Cricetulus griseus I79_017418, Developmentally-regulated GTP-binding protein 1

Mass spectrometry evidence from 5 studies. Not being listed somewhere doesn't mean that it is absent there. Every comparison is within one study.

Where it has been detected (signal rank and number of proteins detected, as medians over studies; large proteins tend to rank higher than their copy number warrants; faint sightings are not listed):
* CHO-K1GS cells — #680 of 4700 (1 study)
* V79 cells — #550 of 2200 (1 study)
* CHO-K1 cells — #810 of 4400 (3 studies, 690 to 810)

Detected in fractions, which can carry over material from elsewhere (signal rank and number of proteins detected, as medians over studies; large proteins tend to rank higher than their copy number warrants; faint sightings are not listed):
* CHO cells, subcellular fractions pooled — #950 of 4600 (1 study)

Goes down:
* stationary phase (168 h) vs exponential growth phase (96 h) — non-antibody-producing CHO-K1GS cells grown in shake-flask culture — 1.8× (n=4)